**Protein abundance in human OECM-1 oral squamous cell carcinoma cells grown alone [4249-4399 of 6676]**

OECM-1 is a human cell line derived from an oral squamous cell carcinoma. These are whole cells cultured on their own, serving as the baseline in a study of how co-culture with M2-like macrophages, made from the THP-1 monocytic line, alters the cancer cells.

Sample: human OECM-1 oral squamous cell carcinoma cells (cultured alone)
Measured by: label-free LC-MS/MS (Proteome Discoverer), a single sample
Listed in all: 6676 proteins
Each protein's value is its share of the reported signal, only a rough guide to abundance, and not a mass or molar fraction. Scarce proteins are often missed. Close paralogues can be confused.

{"gene_name": "TAF10", "protein_name": "Transcription initiation factor TFIID subunit 10", "amount (ppm)": 7.4}
{"gene_name": "SMG5", "protein_name": "Nonsense-mediated mRNA decay factor SMG5", "amount (ppm)": 7.4}
{"gene_name": "AUH", "protein_name": "Methylglutaconyl-CoA hydratase, mitochondrial", "amount (ppm)": 7.3}
{"gene_name": "TMEM70", "protein_name": "Transmembrane protein 70, mitochondrial", "amount (ppm)": 7.3}
{"gene_name": "NGLY1", "protein_name": "Peptide-N(4)-(N-acetyl-beta-glucosaminyl)asparagine amidase", "amount (ppm)": 7.3}
{"gene_name": "DHRS11", "protein_name": "Dehydrogenase/reductase SDR family member 11", "amount (ppm)": 7.3}
{"gene_name": "TSC2", "protein_name": "Tuberin", "amount (ppm)": 7.3}
{"gene_name": "SNCG", "protein_name": "Gamma-synuclein", "amount (ppm)": 7.3}
{"gene_name": "FAM241A", "protein_name": "Uncharacterized protein FAM241A", "amount (ppm)": 7.3}
{"gene_name": "AKAP9", "protein_name": "A-kinase anchor protein 9", "amount (ppm)": 7.3}
{"gene_name": "CREG1", "protein_name": "Protein CREG1", "amount (ppm)": 7.3}
{"gene_name": "UQCC1", "protein_name": "Ubiquinol-cytochrome c reductase complex assembly factor 1", "amount (ppm)": 7.2}
{"gene_name": "LSM1", "protein_name": "U6 snRNA-associated Sm-like protein LSm1", "amount (ppm)": 7.2}
{"gene_name": "C1D", "protein_name": "Nuclear nucleic acid-binding protein C1D", "amount (ppm)": 7.2}
{"gene_name": "DCAF16", "protein_name": "DDB1- and CUL4-associated factor 16", "amount (ppm)": 7.2}
{"gene_name": "TTC19", "protein_name": "Tetratricopeptide repeat protein 19, mitochondrial", "amount (ppm)": 7.2}
{"gene_name": "TOPBP1", "protein_name": "DNA topoisomerase 2-binding protein 1", "amount (ppm)": 7.2}
{"gene_name": "CDCA5", "protein_name": "Sororin", "amount (ppm)": 7.2}
{"gene_name": "TMEM106B", "protein_name": "Transmembrane protein 106B", "amount (ppm)": 7.2}
{"gene_name": "SMIM12", "protein_name": "Small integral membrane protein 12", "amount (ppm)": 7.2}
{"gene_name": "SLTM", "protein_name": "SAFB-like transcription modulator", "amount (ppm)": 7.2}
{"gene_name": "ABT1", "protein_name": "Activator of basal transcription 1", "amount (ppm)": 7.1}
{"gene_name": "POLD3", "protein_name": "DNA polymerase delta subunit 3", "amount (ppm)": 7.1}
{"gene_name": "POLR3F", "protein_name": "DNA-directed RNA polymerase III subunit RPC6", "amount (ppm)": 7.1}
{"gene_name": "CEP43", "protein_name": "Centrosomal protein 43", "amount (ppm)": 7.1}
{"gene_name": "OTUD7B", "protein_name": "OTU domain-containing protein 7B", "amount (ppm)": 7.1}
{"gene_name": "RNF220", "protein_name": "E3 ubiquitin-protein ligase RNF220", "amount (ppm)": 7.1}
{"gene_name": "PIK3R1", "protein_name": "Phosphatidylinositol 3-kinase regulatory subunit alpha", "amount (ppm)": 7.1}
{"gene_name": "MOCS3", "protein_name": "Adenylyltransferase and sulfurtransferase MOCS3", "amount (ppm)": 7.1}
{"gene_name": "TRMU", "protein_name": "Mitochondrial tRNA-specific 2-thiouridylase 1", "amount (ppm)": 7.1}
{"gene_name": "TOR4A", "protein_name": "Torsin-4A", "amount (ppm)": 7.1}
{"gene_name": "C17orf75", "protein_name": "Protein Njmu-R1", "amount (ppm)": 7.1}
{"gene_name": "NOA1", "protein_name": "Nitric oxide-associated protein 1", "amount (ppm)": 7.1}
{"gene_name": "MIDEAS", "protein_name": "Mitotic deacetylase-associated SANT domain protein", "amount (ppm)": 7}
{"gene_name": "NCKIPSD", "protein_name": "NCK-interacting protein with SH3 domain", "amount (ppm)": 7}
{"gene_name": "PPP3CC", "protein_name": "Serine/threonine-protein phosphatase 2B catalytic subunit gamma isoform", "amount (ppm)": 7}
{"gene_name": "SLC38A2", "protein_name": "Sodium-coupled neutral amino acid symporter 2", "amount (ppm)": 7}
{"gene_name": "PLEKHG3", "protein_name": "Pleckstrin homology domain-containing family G member 3", "amount (ppm)": 7}
{"gene_name": "BET1", "protein_name": "BET1 homolog", "amount (ppm)": 7}
{"gene_name": "PMM1", "protein_name": "Phosphomannomutase 1", "amount (ppm)": 7}
{"gene_name": "GID8", "protein_name": "Glucose-induced degradation protein 8 homolog", "amount (ppm)": 7}
{"gene_name": "TMSB4X", "protein_name": "Thymosin beta-4", "amount (ppm)": 7}
{"gene_name": "PRORP", "protein_name": "Mitochondrial ribonuclease P catalytic subunit", "amount (ppm)": 7}
{"gene_name": "RNF5", "protein_name": "E3 ubiquitin-protein ligase RNF5", "amount (ppm)": 7}
{"gene_name": "KNSTRN", "protein_name": "Small kinetochore-associated protein", "amount (ppm)": 7}
{"gene_name": "PSEN1", "protein_name": "Presenilin-1", "amount (ppm)": 7}
{"gene_name": "VEZF1", "protein_name": "Vascular endothelial zinc finger 1", "amount (ppm)": 7}
{"gene_name": "TMEM9", "protein_name": "Proton-transporting V-type ATPase complex assembly regulator TMEM9", "amount (ppm)": 6.9}
{"gene_name": "SUMF1", "protein_name": "Formylglycine-generating enzyme", "amount (ppm)": 6.9}
{"gene_name": "BLTP3B", "protein_name": "Bridge-like lipid transfer protein family member 3B", "amount (ppm)": 6.9}
{"gene_name": "TSPAN6", "protein_name": "Tetraspanin-6", "amount (ppm)": 6.9}
{"gene_name": "PUM2", "protein_name": "Pumilio homolog 2", "amount (ppm)": 6.9}
{"gene_name": "ST3GAL4", "protein_name": "CMP-N-acetylneuraminate-beta-galactosamide-alpha-2,3-sialyltransferase 4", "amount (ppm)": 6.9}
{"gene_name": "STAT2", "protein_name": "Signal transducer and activator of transcription 2", "amount (ppm)": 6.9}
{"gene_name": "RUSF1", "protein_name": "RUS family member 1", "amount (ppm)": 6.9}
{"gene_name": "RSF1", "protein_name": "Remodeling and spacing factor 1", "amount (ppm)": 6.9}
{"gene_name": "PHC2", "protein_name": "Polyhomeotic-like protein 2", "amount (ppm)": 6.9}
{"gene_name": "FZD2", "protein_name": "Frizzled-2", "amount (ppm)": 6.9}
{"gene_name": "SKP2", "protein_name": "S-phase kinase-associated protein 2", "amount (ppm)": 6.9}
{"gene_name": "TRMT13", "protein_name": "tRNA:m(4)X modification enzyme TRM13 homolog", "amount (ppm)": 6.9}
{"gene_name": "CTDP1", "protein_name": "RNA polymerase II subunit A C-terminal domain phosphatase", "amount (ppm)": 6.9}
{"gene_name": "FBXO21", "protein_name": "F-box only protein 21", "amount (ppm)": 6.8}
{"gene_name": "BRK1", "protein_name": "Protein BRICK1", "amount (ppm)": 6.8}
{"gene_name": "RINT1", "protein_name": "RAD50-interacting protein 1", "amount (ppm)": 6.8}
{"gene_name": "C2orf49", "protein_name": "Ashwin", "amount (ppm)": 6.8}
{"gene_name": "GUSB", "protein_name": "Beta-glucuronidase", "amount (ppm)": 6.8}
{"gene_name": "PTDSS1", "protein_name": "Phosphatidylserine synthase 1", "amount (ppm)": 6.8}
{"gene_name": "DCP1A", "protein_name": "mRNA-decapping enzyme 1A", "amount (ppm)": 6.8}
{"gene_name": "PHAX", "protein_name": "Phosphorylated adapter RNA export protein", "amount (ppm)": 6.8}
{"gene_name": "ADGRG1", "protein_name": "Adhesion G-protein coupled receptor G1", "amount (ppm)": 6.8}
{"gene_name": "OXNAD1", "protein_name": "Oxidoreductase NAD-binding domain-containing protein 1", "amount (ppm)": 6.8}
{"gene_name": "CBL", "protein_name": "E3 ubiquitin-protein ligase CBL", "amount (ppm)": 6.8}
{"gene_name": "DGKA", "protein_name": "Diacylglycerol kinase alpha", "amount (ppm)": 6.8}
{"gene_name": "RAB43", "protein_name": "Ras-related protein Rab-43", "amount (ppm)": 6.8}
{"gene_name": "NDUFAB1", "protein_name": "Acyl carrier protein, mitochondrial", "amount (ppm)": 6.8}
{"gene_name": "KCTD9", "protein_name": "BTB/POZ domain-containing protein KCTD9", "amount (ppm)": 6.8}
{"gene_name": "VKORC1", "protein_name": "Vitamin K epoxide reductase complex subunit 1", "amount (ppm)": 6.8}
{"gene_name": "TACC1", "protein_name": "Transforming acidic coiled-coil-containing protein 1", "amount (ppm)": 6.8}
{"gene_name": "TLE5", "protein_name": "TLE family member 5", "amount (ppm)": 6.8}
{"gene_name": "PAFAH2", "protein_name": "Platelet-activating factor acetylhydrolase 2, cytoplasmic", "amount (ppm)": 6.8}
{"gene_name": "MON1B", "protein_name": "Vacuolar fusion protein MON1 homolog B", "amount (ppm)": 6.7}
{"gene_name": "TRAPPC1", "protein_name": "Trafficking protein particle complex subunit 1", "amount (ppm)": 6.7}
{"gene_name": "PIH1D1", "protein_name": "PIH1 domain-containing protein 1", "amount (ppm)": 6.7}
{"gene_name": "TIMM21", "protein_name": "Mitochondrial import inner membrane translocase subunit Tim21", "amount (ppm)": 6.7}
{"gene_name": "TMUB1", "protein_name": "Transmembrane and ubiquitin-like domain-containing protein 1", "amount (ppm)": 6.7}
{"gene_name": "ZNF451", "protein_name": "E3 SUMO-protein ligase ZNF451", "amount (ppm)": 6.7}
{"gene_name": "CSTF2T", "protein_name": "Cleavage stimulation factor subunit 2 tau variant", "amount (ppm)": 6.7}
{"gene_name": "PTDSS2", "protein_name": "Phosphatidylserine synthase 2", "amount (ppm)": 6.7}
{"gene_name": "SMG7", "protein_name": "Nonsense-mediated mRNA decay factor SMG7", "amount (ppm)": 6.7}
{"gene_name": "MMTAG2", "protein_name": "Multiple myeloma tumor-associated protein 2", "amount (ppm)": 6.7}
{"gene_name": "AGMAT", "protein_name": "Guanidino acid hydrolase, mitochondrial", "amount (ppm)": 6.7}
{"gene_name": "SMG9", "protein_name": "Nonsense-mediated mRNA decay factor SMG9", "amount (ppm)": 6.7}
{"gene_name": "ELL", "protein_name": "RNA polymerase II elongation factor ELL", "amount (ppm)": 6.7}
{"gene_name": "TNFAIP8", "protein_name": "Tumor necrosis factor alpha-induced protein 8", "amount (ppm)": 6.7}
{"gene_name": "HLCS", "protein_name": "Biotin--protein ligase", "amount (ppm)": 6.7}
{"gene_name": "ERG28", "protein_name": "Ergosterol biosynthetic protein 28 homolog", "amount (ppm)": 6.7}
{"gene_name": "SOAT1", "protein_name": "Sterol O-acyltransferase 1", "amount (ppm)": 6.7}
{"gene_name": "EDEM3", "protein_name": "ER degradation-enhancing alpha-mannosidase-like protein 3", "amount (ppm)": 6.7}
{"gene_name": "MGAT4B", "protein_name": "Alpha-1,3-mannosyl-glycoprotein 4-beta-N-acetylglucosaminyltransferase B", "amount (ppm)": 6.7}
{"gene_name": "PTCD1", "protein_name": "Pentatricopeptide repeat-containing protein 1, mitochondrial", "amount (ppm)": 6.6}
{"gene_name": "RSRC2", "protein_name": "Arginine/serine-rich coiled-coil protein 2", "amount (ppm)": 6.6}
{"gene_name": "UTP18", "protein_name": "U3 small nucleolar RNA-associated protein 18 homolog", "amount (ppm)": 6.6}
{"gene_name": "URB2", "protein_name": "Unhealthy ribosome biogenesis protein 2 homolog", "amount (ppm)": 6.6}
{"gene_name": "SUPT4H1", "protein_name": "Transcription elongation factor SPT4", "amount (ppm)": 6.6}
{"gene_name": "STK39", "protein_name": "STE20/SPS1-related proline-alanine-rich protein kinase", "amount (ppm)": 6.6}
{"gene_name": "TRMT11", "protein_name": "tRNA (guanine(10)-N(2))-methyltransferase TRMT11", "amount (ppm)": 6.6}
{"gene_name": "RSBN1", "protein_name": "Lysine-specific demethylase 9", "amount (ppm)": 6.6}
{"gene_name": "EOGT", "protein_name": "EGF domain-specific O-linked N-acetylglucosamine transferase", "amount (ppm)": 6.6}
{"gene_name": "LLGL2", "protein_name": "LLGL scribble cell polarity complex component 2", "amount (ppm)": 6.6}
{"gene_name": "MRPS33", "protein_name": "Small ribosomal subunit protein mS33", "amount (ppm)": 6.6}
{"gene_name": "F8A1", "protein_name": "40-kDa huntingtin-associated protein", "amount (ppm)": 6.6}
{"gene_name": "MTMR9", "protein_name": "Myotubularin-related protein 9", "amount (ppm)": 6.5}
{"gene_name": "RAB11A", "protein_name": "Ras-related protein Rab-11A", "amount (ppm)": 6.5}
{"gene_name": "DDX51", "protein_name": "ATP-dependent RNA helicase DDX51", "amount (ppm)": 6.5}
{"gene_name": "CIAO2A", "protein_name": "Cytosolic iron-sulfur assembly component 2A", "amount (ppm)": 6.5}
{"gene_name": "RHOB", "protein_name": "Rho-related GTP-binding protein RhoB", "amount (ppm)": 6.5}
{"gene_name": "KHDC4", "protein_name": "KH homology domain-containing protein 4", "amount (ppm)": 6.5}
{"gene_name": "EYA3", "protein_name": "Protein phosphatase EYA3", "amount (ppm)": 6.5}
{"gene_name": "SDHD", "protein_name": "Succinate dehydrogenase [ubiquinone] cytochrome b small subunit, mitochondrial", "amount (ppm)": 6.5}
{"gene_name": "RRP15", "protein_name": "RRP15-like protein", "amount (ppm)": 6.5}
{"gene_name": "POU2F1", "protein_name": "POU domain, class 2, transcription factor 1", "amount (ppm)": 6.5}
{"gene_name": "ASF1A", "protein_name": "Histone chaperone ASF1A", "amount (ppm)": 6.5}
{"gene_name": "SMAD2", "protein_name": "Mothers against decapentaplegic homolog 2", "amount (ppm)": 6.5}
{"gene_name": "FRA10AC1", "protein_name": "Protein FRA10AC1", "amount (ppm)": 6.5}
{"gene_name": "PHLDA2", "protein_name": "Pleckstrin homology-like domain family A member 2", "amount (ppm)": 6.4}
{"gene_name": "AMMECR1", "protein_name": "Nuclear protein AMMECR1", "amount (ppm)": 6.4}
{"gene_name": "PRAF2", "protein_name": "PRA1 family protein 2", "amount (ppm)": 6.4}
{"gene_name": "GHITM", "protein_name": "Growth hormone-inducible transmembrane protein", "amount (ppm)": 6.4}
{"gene_name": "RBL1", "protein_name": "Retinoblastoma-like protein 1", "amount (ppm)": 6.4}
{"gene_name": "TXNIP", "protein_name": "Thioredoxin-interacting protein", "amount (ppm)": 6.4}
{"gene_name": "AHDC1", "protein_name": "Transcription factor Gibbin", "amount (ppm)": 6.4}
{"gene_name": "VRK2", "protein_name": "Serine/threonine-protein kinase VRK2", "amount (ppm)": 6.4}
{"gene_name": "OMA1", "protein_name": "Metalloendopeptidase OMA1, mitochondrial", "amount (ppm)": 6.4}
{"gene_name": "MTCL2", "protein_name": "Microtubule cross-linking factor 2", "amount (ppm)": 6.4}
{"gene_name": "STX17", "protein_name": "Syntaxin-17", "amount (ppm)": 6.4}
{"gene_name": "CDAN1", "protein_name": "Codanin-1", "amount (ppm)": 6.4}
{"gene_name": "CTTNBP2NL", "protein_name": "CTTNBP2 N-terminal-like protein", "amount (ppm)": 6.4}
{"gene_name": "FOXK2", "protein_name": "Forkhead box protein K2", "amount (ppm)": 6.4}
{"gene_name": "FRRS1", "protein_name": "Ferric-chelate reductase 1", "amount (ppm)": 6.4}
{"gene_name": "WAC", "protein_name": "WW domain-containing adapter protein with coiled-coil", "amount (ppm)": 6.4}
{"gene_name": "C1orf198", "protein_name": "Uncharacterized protein C1orf198", "amount (ppm)": 6.4}
{"gene_name": "NDUFS6", "protein_name": "NADH dehydrogenase [ubiquinone] iron-sulfur protein 6, mitochondrial", "amount (ppm)": 6.4}
{"gene_name": "ZNHIT6", "protein_name": "Box C/D snoRNA protein 1", "amount (ppm)": 6.4}
{"gene_name": "DTL", "protein_name": "Denticleless protein homolog", "amount (ppm)": 6.4}
{"gene_name": "EFNB1", "protein_name": "Ephrin-B1", "amount (ppm)": 6.4}
{"gene_name": "TREX1", "protein_name": "Three-prime repair exonuclease 1", "amount (ppm)": 6.4}
{"gene_name": "DAXX", "protein_name": "Death domain-associated protein 6", "amount (ppm)": 6.3}
{"gene_name": "TYW5", "protein_name": "tRNA wybutosine-synthesizing protein 5", "amount (ppm)": 6.3}
{"gene_name": "MAP3K7", "protein_name": "Mitogen-activated protein kinase kinase kinase 7", "amount (ppm)": 6.3}
{"gene_name": "WDR83", "protein_name": "WD repeat domain-containing protein 83", "amount (ppm)": 6.3}
{"gene_name": "CPTP", "protein_name": "Ceramide-1-phosphate transfer protein", "amount (ppm)": 6.3}